# ppp2r2aa Serine/threonine-protein phosphatase 2A 55 kDa regulatory subunit B in Danio rerio

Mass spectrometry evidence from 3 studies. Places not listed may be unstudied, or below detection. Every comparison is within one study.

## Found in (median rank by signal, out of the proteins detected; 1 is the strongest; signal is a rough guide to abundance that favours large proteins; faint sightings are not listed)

* PAC2 cells  no. 1900 of 6400 (1 study)
* larval trunk  no. 2500 of 5700 (1 study)
* embryo  no. 3200 of 7700 (1 study)